## Os06g0214300 (Os06g0214300 protein) in Oryza sativa

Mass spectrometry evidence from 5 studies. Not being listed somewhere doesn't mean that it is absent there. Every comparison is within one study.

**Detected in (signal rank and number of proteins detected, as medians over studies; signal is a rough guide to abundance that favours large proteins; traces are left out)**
* shoot (Oryza sativa with Rhizoctonia solani): #2400 of 4300 (1 study)
* leaf: #3300 of 7800 (3 studies, 2300 to 4400)
* shoot: #2500 of 4300 (1 study)
* seedling: #2700 of 4200 (1 study)

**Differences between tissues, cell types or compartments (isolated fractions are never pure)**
* Oryza sativa | seed vs leaf | 5.3× higher (n=3)